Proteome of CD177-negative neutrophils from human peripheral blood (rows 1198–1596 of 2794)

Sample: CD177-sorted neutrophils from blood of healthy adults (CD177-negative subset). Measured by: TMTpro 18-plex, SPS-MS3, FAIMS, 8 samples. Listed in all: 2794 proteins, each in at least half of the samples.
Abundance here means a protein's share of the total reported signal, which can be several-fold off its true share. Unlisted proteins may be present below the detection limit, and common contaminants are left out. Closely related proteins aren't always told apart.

1198. ALAD: 190 ppm
1199. SLC25A3: 190 ppm
1200. PSMD7: 190 ppm
1201. PTPN7: 190 ppm
1202. USP24: 180 ppm
1203. NUCB2: 180 ppm
1204. SUPT16H: 180 ppm
1205. CNPY3: 180 ppm
1206. RPL3: 180 ppm
1207. CYB561A3: 180 ppm
1208. MTDH: 180 ppm
1209. NT5C3A: 180 ppm
1210. PAFAH1B1: 180 ppm
1211. STAT3: 180 ppm
1212. EXOC3: 180 ppm
1213. UQCRC2: 180 ppm
1214. LXN: 180 ppm
1215. GIMAP4: 180 ppm
1216. VDAC1: 180 ppm
1217. MT-CO2: 180 ppm
1218. SLC2A5: 180 ppm
1219. RAB3GAP2: 180 ppm
1220. RAB13: 180 ppm
1221. SAMD9L: 180 ppm
1222. IDE: 180 ppm
1223. PPM1A: 180 ppm
1224. PML: 180 ppm
1225. HARS1: 180 ppm
1226. PMM2: 180 ppm
1227. NHERF1: 180 ppm
1228. AKR1B1: 180 ppm
1229. IFI35: 180 ppm
1230. PGM3: 180 ppm
1231. PPP6R1: 180 ppm
1232. MAGOH: 180 ppm
1233. GBF1: 180 ppm
1234. GMPPA: 180 ppm
1235. CPNE1: 180 ppm
1236. TMLHE: 180 ppm
1237. ELMO2: 180 ppm
1238. SUN2: 180 ppm
1239. EXOC1: 180 ppm
1240. RPSA: 180 ppm
1241. RAB35: 180 ppm
1242. VPS33B: 180 ppm
1243. VPS33A: 180 ppm
1244. BOLA2: 180 ppm
1245. MGST1: 180 ppm
1246. PTMA: 180 ppm
1247. STIM1: 180 ppm
1248. RAC2: 180 ppm
1249. AOAH: 180 ppm
1250. CISD2: 180 ppm
1251. CEMIP2: 180 ppm
1252. FASN: 180 ppm
1253. IPO9: 170 ppm
1254. CRYL1: 170 ppm
1255. RBM39: 170 ppm
1256. NDUFV1: 170 ppm
1257. VDAC3: 170 ppm
1258. FLOT1: 170 ppm
1259. ABHD14B: 170 ppm
1260. TPM1: 170 ppm
1261. PGK2: 170 ppm
1262. UBA2: 170 ppm
1263. LRBA: 170 ppm
1264. TBC1D22A: 170 ppm
1265. RAB8B: 170 ppm
1266. UPF1: 170 ppm
1267. NUP188: 170 ppm
1268. PSMD5: 170 ppm
1269. ACSS2: 170 ppm
1270. HDAC2: 170 ppm
1271. OPA1: 170 ppm
1272. HNRNPLL: 170 ppm
1273. ECH1: 170 ppm
1274. CSNK2A1: 170 ppm
1275. GET3: 170 ppm
1276. EEA1: 170 ppm
1277. ATP6AP1: 170 ppm
1278. TP53I11: 170 ppm
1279. EHD4: 170 ppm
1280. PRPF6: 170 ppm
1281. ARCN1: 170 ppm
1282. VPS13C: 170 ppm
1283. EDF1: 170 ppm
1284. LGALS1: 170 ppm
1285. USP39: 170 ppm
1286. CLEC4E: 170 ppm
1287. FKBP5: 170 ppm
1288. MTMR14: 170 ppm
1289. SLC16A3: 170 ppm
1290. TMEM214: 170 ppm
1291. UBL3: 170 ppm
1292. HDAC1: 170 ppm
1293. RABL6: 170 ppm
1294. SEPTIN7: 170 ppm
1295. AP3B1: 170 ppm
1296. SPCS2: 170 ppm
1297. DHRS7B: 170 ppm
1298. SNX2: 170 ppm
1299. SF3A3: 170 ppm
1300. PRKAG1: 170 ppm
1301. WDR82: 170 ppm
1302. ERP44: 170 ppm
1303. FEN1: 170 ppm
1304. XPNPEP1: 160 ppm
1305. MX2: 160 ppm
1306. PDCD6: 160 ppm
1307. WNK1: 160 ppm
1308. CBX5: 160 ppm
1309. ANXA2: 160 ppm
1310. COL2A1: 160 ppm
1311. DNAJA2: 160 ppm
1312. LMNB2: 160 ppm
1313. MTREX: 160 ppm
1314. IFI16: 160 ppm
1315. SH3KBP1: 160 ppm
1316. SSH3: 160 ppm
1317. CRACR2A: 160 ppm
1318. PLRG1: 160 ppm
1319. RPS17: 160 ppm
1320. SET: 160 ppm
1321. CBR1: 160 ppm
1322. LAMTOR2: 160 ppm
1323. RPL35: 160 ppm
1324. RPA1: 160 ppm
1325. AKR7A2: 160 ppm
1326. NSFL1C: 160 ppm
1327. RMC1: 160 ppm
1328. STBD1: 160 ppm
1329. HNRNPR: 160 ppm
1330. RPL27A: 160 ppm
1331. CUL5: 160 ppm
1332. CHCHD3: 160 ppm
1333. PBXIP1: 160 ppm
1334. MARS1: 160 ppm
1335. NUCB1: 160 ppm
1336. GPS1: 160 ppm
1337. LYST: 160 ppm
1338. AGAP2: 160 ppm
1339. BPNT1: 160 ppm
1340. OXSR1: 160 ppm
1341. CNK3/IPCEF1: 160 ppm
1342. CRLF3: 160 ppm
1343. SRPK1: 160 ppm
1344. RCC2: 160 ppm
1345. LILRA2: 160 ppm
1346. ARFIP1: 160 ppm
1347. SERPINB8: 160 ppm
1348. AP2S1: 160 ppm
1349. ATP1B3: 160 ppm
1350. CRAT: 160 ppm
1351. HLA-C: 160 ppm
1352. SLC27A2: 160 ppm
1353. CASP4: 160 ppm
1354. SRP14: 160 ppm
1355. MGAT5: 160 ppm
1356. ADD3: 160 ppm
1357. CTNNBL1: 160 ppm
1358. PIP4P2: 160 ppm
1359. SP100: 160 ppm
1360. UQCRC1: 160 ppm
1361. RPL12: 160 ppm
1362. HLA-E: 160 ppm
1363. CHMP4B: 150 ppm
1364. DDX5: 150 ppm
1365. ACAA2: 150 ppm
1366. IGHA1: 150 ppm
1367. AP1S2: 150 ppm
1368. CIB1: 150 ppm
1369. PCTP: 150 ppm
1370. SAP18: 150 ppm
1371. DDX39B: 150 ppm
1372. FTL: 150 ppm
1373. ALPL: 150 ppm
1374. TTLL12: 150 ppm
1375. ACTR1B: 150 ppm
1376. APOBEC3G: 150 ppm
1377. STRIP1: 150 ppm
1378. USP47: 150 ppm
1379. RALGAPA2: 150 ppm
1380. COPS3: 150 ppm
1381. LARP1: 150 ppm
1382. OGDH: 150 ppm
1383. PRKAA1: 150 ppm
1384. RASAL3: 150 ppm
1385. ACYP1: 150 ppm
1386. PCYOX1: 150 ppm
1387. ETFA: 150 ppm
1388. SMAP2: 150 ppm
1389. PAK2: 150 ppm
1390. DPP9: 150 ppm
1391. TBC1D10B: 150 ppm
1392. TRAPPC8: 150 ppm
1393. VPS41: 150 ppm
1394. NMNAT1: 150 ppm
1395. CDC37: 150 ppm
1396. SLC25A6: 150 ppm
1397. GFPT1: 150 ppm
1398. RASGRP2: 150 ppm
1399. KRAS: 150 ppm
1400. EIF3M: 150 ppm
1401. CDK11A: 150 ppm
1402. GNAI3: 150 ppm
1403. LSM7: 150 ppm
1404. FCGR2C: 150 ppm
1405. DHRS1: 150 ppm
1406. VPS18: 150 ppm
1407. NRBF2: 150 ppm
1408. MOSPD2: 150 ppm
1409. ZMPSTE24: 150 ppm
1410. PABPN1: 150 ppm
1411. CHKB: 150 ppm
1412. RPL7A: 150 ppm
1413. MAP1S: 150 ppm
1414. CNDP2: 150 ppm
1415. RELA: 150 ppm
1416. NAE1: 150 ppm
1417. NRM: 150 ppm
1418. SPCS3: 150 ppm
1419. HIRA: 150 ppm
1420. PCBP1: 150 ppm
1421. FUCA2: 140 ppm
1422. CAPZA2: 140 ppm
1423. STXBP5: 140 ppm
1424. CYCS: 140 ppm
1425. MDP1: 140 ppm
1426. CASP3: 140 ppm
1427. FH: 140 ppm
1428. SCYL2: 140 ppm
1429. DECR1: 140 ppm
1430. GLIPR1: 140 ppm
1431. LNPEP: 140 ppm
1432. CPNE2: 140 ppm
1433. PSMB4: 140 ppm
1434. CHMP2A: 140 ppm
1435. HLA-A: 140 ppm
1436. ECE1: 140 ppm
1437. NANS: 140 ppm
1438. FHIP2A: 140 ppm
1439. NUDT3: 140 ppm
1440. ARSA: 140 ppm
1441. EXOC6: 140 ppm
1442. RAB5C: 140 ppm
1443. AP1G2: 140 ppm
1444. TPM3: 140 ppm
1445. NOMO2: 140 ppm
1446. IKBKB: 140 ppm
1447. DDX6: 140 ppm
1448. PIK3C3: 140 ppm
1449. BECN1: 140 ppm
1450. IVD: 140 ppm
1451. LTB4R: 140 ppm
1452. LONP1: 140 ppm
1453. NT5C2: 140 ppm
1454. UBE4B: 140 ppm
1455. KNTC1: 140 ppm
1456. CUL4A: 140 ppm
1457. XPO4: 140 ppm
1458. ATG3: 140 ppm
1459. SART3: 140 ppm
1460. PAFAH1B3: 140 ppm
1461. YTHDF3: 140 ppm
1462. POFUT1: 140 ppm
1463. SRSF4: 140 ppm
1464. ITPR2: 140 ppm
1465. RPL30: 140 ppm
1466. UBE2K: 140 ppm
1467. PRMT5: 140 ppm
1468. RPS20: 140 ppm
1469. ATG16L1: 140 ppm
1470. PRAM1: 140 ppm
1471. TPMT: 140 ppm
1472. NDUFS1: 140 ppm
1473. IFITM2: 140 ppm
1474. PSMA5: 140 ppm
1475. ABRAXAS2: 140 ppm
1476. ATG12: 140 ppm
1477. PFKFB3: 140 ppm
1478. SEL1L: 140 ppm
1479. GNG2: 140 ppm
1480. WDFY4: 140 ppm
1481. CAPN2: 140 ppm
1482. GMPR2: 130 ppm
1483. WDR44: 130 ppm
1484. APOH: 130 ppm
1485. RAB33B: 130 ppm
1486. CNOT9: 130 ppm
1487. PPIP5K2: 130 ppm
1488. GFUS: 130 ppm
1489. PEAK3: 130 ppm
1490. EIF2A: 130 ppm
1491. TSNAX: 130 ppm
1492. JAK1: 130 ppm
1493. CLASP1: 130 ppm
1494. AOC1: 130 ppm
1495. TOLLIP: 130 ppm
1496. NPLOC4: 130 ppm
1497. NDUFA8: 130 ppm
1498. GSPT1: 130 ppm
1499. UFC1: 130 ppm
1500. DTYMK: 130 ppm
1501. SAMHD1: 130 ppm
1502. ITGA9: 130 ppm
1503. CCDC47: 130 ppm
1504. BZW2: 130 ppm
1505. PSMC3: 130 ppm
1506. TGFB1: 130 ppm
1507. RBPJ: 130 ppm
1508. DNAJA1: 130 ppm
1509. GSTK1: 130 ppm
1510. SUGT1: 130 ppm
1511. TBC1D2B: 130 ppm
1512. TRAPPC3: 130 ppm
1513. STAM: 130 ppm
1514. MTPN: 130 ppm
1515. TPR: 130 ppm
1516. MTA2: 130 ppm
1517. RPS23: 130 ppm
1518. ATP5F1C: 130 ppm
1519. GALT: 130 ppm
1520. EML3: 130 ppm
1521. SNRPG: 130 ppm
1522. EIF2AK2: 130 ppm
1523. GALE: 130 ppm
1524. UPP1: 130 ppm
1525. CSNK2A2: 130 ppm
1526. ERAP2: 130 ppm
1527. OSBPL8: 130 ppm
1528. TMC6: 130 ppm
1529. PLGRKT: 130 ppm
1530. ARMC8: 130 ppm
1531. CIAO1: 130 ppm
1532. VAPA: 130 ppm
1533. ATP2B1: 130 ppm
1534. CAPNS1: 130 ppm
1535. GLYR1: 130 ppm
1536. TXNIP: 120 ppm
1537. CLU: 120 ppm
1538. TATDN1: 120 ppm
1539. HINT1: 120 ppm
1540. THUMPD1: 120 ppm
1541. DCUN1D1: 120 ppm
1542. RPL23: 120 ppm
1543. TM9SF2: 120 ppm
1544. RPS5: 120 ppm
1545. MOB3A: 120 ppm
1546. PPAT: 120 ppm
1547. LHPP: 120 ppm
1548. PFAS: 120 ppm
1549. DMAP1: 120 ppm
1550. IPO7: 120 ppm
1551. UBA7: 120 ppm
1552. BTK: 120 ppm
1553. NUP62: 120 ppm
1554. NUP214: 120 ppm
1555. RPS6: 120 ppm
1556. GGA1: 120 ppm
1557. STAT6: 120 ppm
1558. FBXO45: 120 ppm
1559. SLC25A10: 120 ppm
1560. ATP6AP2: 120 ppm
1561. H1-4: 120 ppm
1562. ABCA13: 120 ppm
1563. RAD50: 120 ppm
1564. ZC3HAV1: 120 ppm
1565. ACSL4: 120 ppm
1566. MEMO1: 120 ppm
1567. DKC1: 120 ppm
1568. PPIH: 120 ppm
1569. NUP133: 120 ppm
1570. APPL1: 120 ppm
1571. PDCD10: 120 ppm
1572. LUC7L2: 120 ppm
1573. CSTB: 120 ppm
1574. XPO6: 120 ppm
1575. MAP3K2: 120 ppm
1576. ERH: 120 ppm
1577. TMX1: 120 ppm
1578. UBE4A: 120 ppm
1579. SPCS1: 120 ppm
1580. PSMA2: 120 ppm
1581. LRPAP1: 120 ppm
1582. CLIP1: 120 ppm
1583. SEMA4A: 120 ppm
1584. TSC22D4: 120 ppm
1585. ATP13A1: 120 ppm
1586. HLA-B: 120 ppm
1587. SNRNP40: 120 ppm
1588. SMARCD2: 120 ppm
1589. MPG: 120 ppm
1590. ATP5IF1: 120 ppm
1591. TRAPPC6B: 120 ppm
1592. SH3BP2: 120 ppm
1593. IRAG2: 120 ppm
1594. PRSS57: 120 ppm
1595. THOP1: 120 ppm
1596. AKAP13: 110 ppm